# A0A0D9S9I7 (Cytochrome b-c1 complex subunit 6), Chlorocebus sabaeus

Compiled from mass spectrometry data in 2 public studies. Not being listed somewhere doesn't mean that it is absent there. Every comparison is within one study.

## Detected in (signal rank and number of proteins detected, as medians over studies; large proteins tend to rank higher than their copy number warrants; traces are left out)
  COS-7 cells — #1900 of 7900 (1 study)
  Vero E6 cells (Chlorocebus sabaeus with Severe acute respiratory syndrome coronavirus 2) — #4200 of 6100 (1 study)
  Vero E6 cells — #4200 of 6100 (1 study)